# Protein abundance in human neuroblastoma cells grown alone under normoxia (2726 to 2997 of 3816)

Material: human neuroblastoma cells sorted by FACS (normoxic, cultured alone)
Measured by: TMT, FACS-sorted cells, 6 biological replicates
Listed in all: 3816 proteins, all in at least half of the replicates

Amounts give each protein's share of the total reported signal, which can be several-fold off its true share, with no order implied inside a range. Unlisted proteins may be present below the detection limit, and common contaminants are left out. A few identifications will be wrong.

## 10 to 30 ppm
AP2-associated protein kinase 1 (AAK1) [Q2M2I8]
Abl interactor 2 (ABI2) [Q9NYB9]
Costars family protein ABRACL (ABRACL) [Q9P1F3]
Arf-GAP with coiled-coil, ANK repeat and PH domain-containing protein 2 (ACAP2) [Q15057]
Acyl-CoA-binding domain-containing protein 6 (ACBD6) [Q9BR61]
1-acyl-sn-glycerol-3-phosphate acyltransferase epsilon (AGPAT5) [Q9NUQ2]
Axin interactor, dorsalization-associated protein (AIDA) [Q96BJ3]
A-kinase anchor protein 13 (AKAP13) [Q12802]
Aldo-keto reductase family 1 member B15 (AKR1B15/AKR1B10) [C9JRZ8]
DNA oxidative demethylase ALKBH2 (ALKBH2) [Q6NS38]
Ankyrin repeat and KH domain-containing protein 1 (ANKHD1) [Q8IWZ3]
AP-1 complex subunit sigma-1A (AP1S1) [P61966]
AP-2 complex subunit alpha-1 (AP2A1) [O95782]
AP-3 complex subunit sigma-1 (AP3S1) [Q92572]
Rho guanine nucleotide exchange factor 10 (ARHGEF10) [O15013]
AT-rich interactive domain-containing protein 1B (ARID1B) [Q8NFD5]
Armadillo repeat-containing protein 8 (ARMC8) [Q8IUR7]
LisH domain-containing protein ARMC9 (ARMC9) [Q7Z3E5]
Isoaspartyl peptidase/L-asparaginase (ASRGL1) [Q7L266]
Arginyl-tRNA--protein transferase 1 (ATE1) [O95260]
Atrophin-1 (ATN1) [P54259]
Sodium/potassium-transporting ATPase subunit alpha-3 (ATP1A3) [P13637]
V-type proton ATPase subunit G 1 (ATP6V1G1/ATP6V1G2) [O75348]
Transcriptional regulator ATRX (ATRX) [P46100]
2-oxoisovalerate dehydrogenase subunit alpha, mitochondrial (BCKDHA) [P12694]
Serine hydrolase BPHL (BPHL) [Q86WA6]
Bromodomain-containing protein 3 (BRD3) [Q15059]
18S rRNA (guanine-N(7))-methyltransferase (BUD23) [O43709]
UPF0235 protein C15orf40 (C15orf40) [Q8WUR7]
Ashwin (C2orf49) [Q9BVC5]
UPF0461 protein C5orf24 (C5orf24) [Q7Z6I8]
Cell adhesion molecule 3 (CADM3) [Q8N126]
Calmodulin-regulated spectrin-associated protein 1 (CAMSAP1) [Q5T5Y3]
Calpain-5 (CAPN5) [O15484]
Catalase (CAT) [P04040]
Coiled-coil domain-containing protein 6 (CCDC6) [Q16204]
Pre-mRNA-processing factor 17 (CDC40) [O60508]
Cdc42 effector protein 4 (CDC42EP4) [Q9H3Q1]
CDK5 regulatory subunit-associated protein 3 (CDK5RAP3) [Q96JB5]
Major centromere autoantigen B (CENPB) [P07199]
Centrin-2 (CETN2) [P41208]
Cilia- and flagella-associated protein 20 (CFAP20) [Q9Y6A4]
Chromatin assembly factor 1 subunit A (CHAF1A) [Q13111]
MICOS complex subunit MIC25 (CHCHD6) [Q9BRQ6]
CLK4-associating serine/arginine rich protein (CLASRP) [Q8N2M8]
N-acylneuraminate cytidylyltransferase (CMAS) [Q8NFW8]
CCR4-NOT transcription complex subunit 3 (CNOT3) [O75175]
CCR4-NOT transcription complex subunit 7 (CNOT7) [Q9UIV1]
Coilin (COIL) [P38432]
COMM domain-containing protein 3 (COMMD3) [Q9UBI1]
Coatomer subunit gamma-2 (COPG2) [Q9UBF2]
COP9 signalosome complex subunit 7b (COPS7B) [Q9H9Q2]
CREB-binding protein (CREBBP) [Q92793]
Adapter molecule crk (CRK) [P46108]
Cleavage stimulation factor subunit 2 tau variant (CSTF2T) [Q9H0L4]
Lysosomal protective protein (CTSA) [P10619]
CTTNBP2 N-terminal-like protein (CTTNBP2NL) [Q9P2B4]
Spliceosome-associated protein CWC27 homolog (CWC27) [Q6UX04]
DDRGK domain-containing protein 1 (DDRGK1) [Q96HY6]
ATP-dependent RNA helicase DHX33 (DHX33) [Q9H6R0]
Dimethyladenosine transferase (DIMT1) [Q9UNQ2]
Dynein axonemal assembly factor 5 (DNAAF5) [Q86Y56]
DnaJ homolog subfamily B member 4 (DNAJB4) [Q9UDY4]
DnaJ homolog subfamily C member 12 (DNAJC12) [Q9UKB3]
Dr1-associated corepressor (DRAP1) [Q14919]
Developmentally-regulated GTP-binding protein 2 (DRG2) [P55039]
Evolutionarily conserved signaling intermediate in Toll pathway, mitochondrial (ECSIT) [Q9BQ95]
Elongin-A (ELOA) [Q14241]
ER membrane protein complex subunit 3 (EMC3) [Q9P0I2]
Transcription and mRNA export factor ENY2 (ENY2) [Q9NPA8]
E1A-binding protein p400 (EP400) [Q96L91]
Band 4.1-like protein 2 (EPB41L2) [O43491]
Epoxide hydrolase 1 (EPHX1) [P07099]
ELKS/Rab6-interacting/CAST family member 1 (ERC1) [Q8IUD2]
ERI1 exoribonuclease 3 (ERI3) [O43414]
Endoplasmic reticulum lectin 1 (ERLEC1) [Q96DZ1]
Ethanolamine kinase 1 (ETNK1) [Q9HBU6]
Exocyst complex component 1 (EXOC1) [Q9NV70]
Exosome complex component CSL4 (EXOSC1) [Q9Y3B2]
Exosome complex component RRP40 (EXOSC3) [Q9NQT5]
40-kDa huntingtin-associated protein (F8A1) [P23610]
Protein FAM118B (FAM118B) [Q9BPY3]
Protein FAM32A (FAM32A) [Q9Y421]
Protein FAM76B (FAM76B) [Q5HYJ3]
FERM, ARHGEF and pleckstrin domain-containing protein 1 (FARP1) [Q9Y4F1]
F-box only protein 30 (FBXO30) [Q8TB52]
Four and a half LIM domains protein 3 (FHL3) [Q13643]
FH1/FH2 domain-containing protein 1 (FHOD1) [Q9Y613]
FK506-binding protein 15 (FKBP15) [Q5T1M5]
Formin-binding protein 1 (FNBP1) [Q96RU3]
Protein farnesyltransferase/geranylgeranyltransferase type-1 subunit alpha (FNTA) [P49354]
Fibronectin type III and SPRY domain-containing protein 1 (FSD1) [Q9BTV5]
FXYD domain-containing ion transport regulator 6 (FXYD6) [Q9H0Q3]
Lysosomal alpha-glucosidase (GAA) [P10253]
GDP-L-fucose synthase (GFUS) [Q13630]
ADP-ribosylation factor-binding protein GGA2 (GGA2) [Q9UJY4]
Growth hormone-inducible transmembrane protein (GHITM) [Q9H3K2]
ARF GTPase-activating protein GIT1 (GIT1) [Q9Y2X7]
Glutamine synthetase (GLUL) [P15104]
Golgin subfamily B member 1 (GOLGB1) [Q14789]
Golgi phosphoprotein 3 (GOLPH3) [Q9H4A6]
Glycerol-3-phosphate dehydrogenase, mitochondrial (GPD2) [P43304]
Gephyrin (GPHN) [Q9NQX3]
Alanine aminotransferase 2 (GPT2) [Q8TD30]
Glutathione peroxidase 1 (GPX1) [P07203]
Transcription initiation factor IIE subunit beta (GTF2E2) [P29084]
HEAT repeat-containing protein 3 (HEATR3) [Q7Z4Q2]
E3 ubiquitin-protein ligase HECTD1 (HECTD1) [Q9ULT8]
Beta-hexosaminidase subunit alpha (HEXA) [P06865]
Inactive hydroxysteroid dehydrogenase-like protein 1 (HSDL1) [Q3SXM5]
Hsp70-binding protein 1 (HSPBP1) [Q9NZL4]
Interferon-induced protein with tetratricopeptide repeats 5 (IFIT5) [Q13325]
NF-kappa-B essential modulator (IKBKG) [Q9Y6K9]
U3 small nucleolar ribonucleoprotein protein IMP4 (IMP4) [Q96G21]
Phosphatidylinositol 3,4,5-trisphosphate 5-phosphatase 2 (INPPL1) [O15357]
Integrator complex subunit 9 (INTS9) [Q9NV88]
Importin-11 (IPO11) [Q9UI26]
Importin-8 (IPO8) [O15397]
Immunity-related GTPase family Q protein (IRGQ) [Q8WZA9]
Bifunctional arginine demethylase and lysyl-hydroxylase JMJD6 (JMJD6) [Q6NYC1]
Histone acetyltransferase KAT6A (KAT6A) [Q92794]
Kinesin-like protein KIF1B (KIF1B) [O60333]
KIF-binding protein (KIFBP) [Q96EK5]
Kinesin light chain 2 (KLC2) [Q9H0B6]
Kelch-like protein 13 (KLHL13/KLHL9) [Q9P2N7]
Histone-lysine N-methyltransferase 2A (KMT2A) [Q03164]
Protein KRI1 homolog (KRI1) [Q8N9T8]
RNA polymerase-associated protein LEO1 (LEO1) [Q8WVC0]
Protein LTV1 homolog (LTV1) [Q96GA3]
E3 ubiquitin-protein transferase MAEA (MAEA) [Q7L5Y9]
Mannosyl-oligosaccharide 1,2-alpha-mannosidase IA (MAN1A1) [P33908]
Dual specificity mitogen-activated protein kinase kinase 6 (MAP2K6) [P52564]
Methylcrotonoyl-CoA carboxylase subunit alpha, mitochondrial (MCCC1) [Q96RQ3]
Male-enhanced antigen 1 (MEA1) [Q16626]
Protein MEMO1 (MEMO1) [Q9Y316]
Menin (MEN1) [O00255]
N(6)-adenosine-methyltransferase non-catalytic subunit METTL14 (METTL14) [Q9HCE5]
Corrinoid adenosyltransferase MMAB (MMAB) [Q96EY8]
MOB-like protein phocein (MOB4) [Q9Y3A3]
Protein MON2 homolog (MON2) [Q7Z3U7]
Myelin protein zero-like protein 1 (MPZL1) [O95297]
Large ribosomal subunit protein uL2m (MRPL2) [Q5T653]
Large ribosomal subunit protein bL27m (MRPL27) [Q9P0M9]
Large ribosomal subunit protein mL38 (MRPL38) [Q96DV4]
Small ribosomal subunit protein mS25 (MRPS25) [P82663]
Small ribosomal subunit protein mS35 (MRPS35) [P82673]
Protein misato homolog 1 (MSTO1) [Q9BUK6]
Neuron navigator 1 (NAV1) [Q8NEY1]
NADH dehydrogenase [ubiquinone] 1 alpha subcomplex subunit 5 (NDUFA5) [Q16718]
NADH dehydrogenase [ubiquinone] 1 alpha subcomplex subunit 9, mitochondrial (NDUFA9) [Q16795]
NADH dehydrogenase [ubiquinone] 1 beta subcomplex subunit 6 (NDUFB6) [O95139]
NADH dehydrogenase [ubiquinone] 1 beta subcomplex subunit 9 (NDUFB9) [Q9Y6M9]
Adaptin ear-binding coat-associated protein 2 (NECAP2) [Q9NVZ3]
Nectin-1 (NECTIN1) [Q15223]
Nuclear factor 1 B-type (NFIB) [O00712]
Nuclear factor 1 X-type (NFIX) [Q14938]
Nuclear factor related to kappa-B-binding protein (NFRKB) [Q6P4R8]
Nuclear transcription factor Y subunit gamma (NFYC) [Q13952]
Nipped-B-like protein (NIPBL) [Q6KC79]
NF-kappa-B inhibitor-interacting Ras-like protein 2 (NKIRAS2) [Q9NYR9]
Nucleoside diphosphate kinase, mitochondrial (NME4) [O00746]
Polynucleotide 5'-hydroxyl-kinase NOL9 (NOL9) [Q5SY16]
Nucleolar protein 9 (NOP9) [Q86U38]
Ribosyldihydronicotinamide dehydrogenase [quinone] (NQO2) [P16083]
Nurim (NRM) [Q8IXM6]
Cytosolic 5'-nucleotidase 3A (NT5C3A) [Q9H0P0]
Cytosolic Fe-S cluster assembly factor NUBP1 (NUBP1) [P53384]
Nucleolar and spindle-associated protein 1 (NUSAP1) [Q9BXS6]
OCIA domain-containing protein 2 (OCIAD2) [Q56VL3]
Oxysterol-binding protein-related protein 11 (OSBPL11) [Q9BXB4]
Oxysterol-binding protein-related protein 8 (OSBPL8) [Q9BZF1]
Deubiquitinase OTUD6B (OTUD6B) [Q8N6M0]
Partitioning defective 3 homolog (PARD3) [Q8TEW0]
Poly(ADP-ribose) glycohydrolase (PARG) [Q86W56]
PCNA-associated factor (PCLAF) [Q15004]
cGMP-dependent 3',5'-cyclic phosphodiesterase (PDE2A) [O00408]
PDZ and LIM domain protein 7 (PDLIM7) [Q9NR12]
[Pyruvate dehydrogenase [acetyl-transferring]]-phosphatase 1, mitochondrial (PDP1) [Q9P0J1]
Polyhomeotic-like protein 2 (PHC2/PHC3) [Q8IXK0]
PHD finger protein 3 (PHF3) [Q92576]
Phosphatidylinositol 4-kinase type 2-alpha (PI4K2A) [Q9BTU6]
Plexin-B2 (PLXNB2) [O15031]
DNA polymerase delta catalytic subunit (POLD1) [P28340]
DNA-directed RNA polymerases I and III subunit RPAC2 (POLR1D) [P0DPB6]
DNA-directed RNA polymerases I, II, and III subunit RPABC5 (POLR2L) [P62875]
DNA-directed RNA polymerase, mitochondrial (POLRMT) [O00411]
Inositol hexakisphosphate and diphosphoinositol-pentakisphosphate kinase 2 (PPIP5K2) [O43314]
Protein phosphatase 1 regulatory subunit 14B (PPP1R14B) [Q96C90]
Ribose-phosphate pyrophosphokinase 2 (PRPS2) [P11908]
Protein PRRC1 (PRRC1) [Q96M27]
Tyrosine-protein phosphatase non-receptor type 12 (PTPN12) [Q05209]
Pyrroline-5-carboxylate reductase 2 (PYCR2) [Q96C36]
Pyrroline-5-carboxylate reductase 3 (PYCR3) [Q53H96]
Glutamyl-tRNA(Gln) amidotransferase subunit A, mitochondrial (QRSL1) [Q9H0R6]
Ras-related protein Rab-22A (RAB22A) [Q9UL26]
Ras-related protein Rab-23 (RAB23) [Q9ULC3]
Ras-related protein Rab-3C (RAB3C) [Q96E17]
Rab GTPase-activating protein 1 (RABGAP1) [Q9Y3P9]
RNA-binding protein 26 (RBM26) [Q5T8P6]
Transcription factor p65 (RELA) [Q04206]
RNA exonuclease 4 (REXO4) [Q9GZR2]
Rho-related GTP-binding protein RhoC (RHOC) [P08134]
E3 ubiquitin-protein ligase RNF114 (RNF114) [Q9Y508]
E3 ubiquitin-protein ligase RNF220 (RNF220) [Q5VTB9]
Ribosomal protein S6 kinase alpha-1 (RPS6KA1) [Q15418]
Pseudouridylate synthase RPUSD2 (RPUSD2) [Q8IZ73]
Ribosomal RNA-processing protein 7 homolog A (RRP7A) [Q9Y3A4]
Reticulon-3 (RTN3) [O95197]
Protein RUFY3 (RUFY3) [Q7L099]
Sacsin (SACS) [Q9NZJ4]
Protein strawberry notch homolog 1 (SBNO1) [A3KN83]
SR-related and CTD-associated factor 8 (SCAF8) [Q9UPN6]
Ethanolaminephosphotransferase 1 (SELENOI) [Q9C0D9]
Seizure 6-like protein 2 (SEZ6L2) [Q6UXD5]
Sphingosine-1-phosphate lyase 1 (SGPL1) [O95470]
Endophilin-B2 (SH3GLB2) [Q9NR46]
S-phase kinase-associated protein 2 (SKP2) [Q13309]
SLAIN motif-containing protein 2 (SLAIN2) [Q9P270]
Large neutral amino acids transporter small subunit 1 (SLC7A5/SLC7A7/SLC7A6) [Q01650]
Mothers against decapentaplegic homolog 4 (SMAD4) [Q13485]
Stromal membrane-associated protein 2 (SMAP2) [Q8WU79]
Transcription factor Sp3 (SP3) [Q02447]
Stromal interaction molecule 1 (STIM1) [Q13586]
Syntaxin-7 (STX7) [O15400]
Supervillin (SVIL) [O95425]
Synaptotagmin-1 (SYT1) [P21579]
SUZ RNA-binding domain-containing (SZRD1) [Q7Z422]
TGF-beta-activated kinase 1 and MAP3K7-binding protein 1 (TAB1) [Q15750]
Transforming acidic coiled-coil-containing protein 2 (TACC2) [O95359]
Transforming acidic coiled-coil-containing protein 3 (TACC3) [Q9Y6A5]
Translational activator of cytochrome c oxidase 1 (TACO1) [Q9BSH4]
RISC-loading complex subunit TARBP2 (TARBP2) [Q15633]
TBC1 domain family member 10B (TBC1D10B) [Q4KMP7]
Serine/threonine-protein kinase TBK1 (TBK1) [Q9UHD2]
Transcription elongation factor A protein-like 4 (TCEAL4/TCEAL2) [Q96EI5]
Ribosome quality control complex subunit TCF25 (TCF25) [Q9BQ70]
Threonine synthase-like 1 (THNSL1) [Q8IYQ7]
THO complex subunit 6 (THOC6) [Q86W42]
THO complex subunit 7 (THOC7) [Q6I9Y2]
Mitochondrial import inner membrane translocase subunit Tim8 B (TIMM8B) [Q9Y5J9]
Transducin-like enhancer protein 4 (TLE4/TLE1) [Q04727]
Transmembrane emp24 domain-containing protein 1 (TMED1) [Q13445]
Transmembrane protein 87A (TMEM87A) [Q8NBN3]
Protein O-mannosyl-transferase TMTC3 (TMTC3) [Q6ZXV5]
Transportin-2 (TNPO2) [O14787]
Toll-interacting protein (TOLLIP) [Q9H0E2]
Mitochondrial import receptor subunit TOM6 homolog (TOMM6) [Q96B49]
tRNA (guanine(10)-N(2))-methyltransferase TRMT11 (TRMT11) [Q7Z4G4]
tRNA (uracil-5-)-methyltransferase homolog A (TRMT2A) [Q8IZ69]
Pseudouridylate synthase TRUB1 (TRUB1) [Q8WWH5]
Pre-rRNA-processing protein TSR1 homolog (TSR1) [Q2NL82]
Thiosulfate sulfurtransferase (TST) [Q16762]
Gamma-taxilin (TXLNG) [Q9NUQ3]
Thioredoxin reductase 2, mitochondrial (TXNRD2) [Q9NNW7]
Ubiquitin-conjugating enzyme E2 R2 (UBE2R2) [Q712K3]
Ubiquitin conjugation factor E4 B (UBE4B) [O95155]
Ubiquitin-like protein 5 (UBL5) [Q9BZL1]
UBX domain-containing protein 4 (UBXN4) [Q92575]
Regulator of nonsense transcripts 3B (UPF3B) [Q9BZI7]
Ubiquitin carboxyl-terminal hydrolase 11 (USP11) [P51784]
Ubiquitin carboxyl-terminal hydrolase 3 (USP3) [Q9Y6I4]
Ubiquitin carboxyl-terminal hydrolase 36 (USP36) [Q9P275]
Probable U3 small nucleolar RNA-associated protein 11 (UTP11) [Q9Y3A2]
UV radiation resistance-associated gene protein (UVRAG) [Q9P2Y5]
Vacuolar protein sorting-associated protein 18 homolog (VPS18) [Q9P253]
WASH complex subunit 4 (WASHC4) [Q2M389]
WASH complex subunit 5 (WASHC5) [Q12768]
tRNA (guanine-N(7)-)-methyltransferase non-catalytic subunit WDR4 (WDR4) [P57081]
Protein YIPF4 (YIPF4) [Q9BSR8]
Zinc finger CCCH-type antiviral protein 1-like (ZC3HAV1L) [Q96H79]
Zinc finger MYM-type protein 3 (ZMYM3) [Q14202]
E3 ubiquitin-protein ligase ZNF598 (ZNF598) [Q86UK7]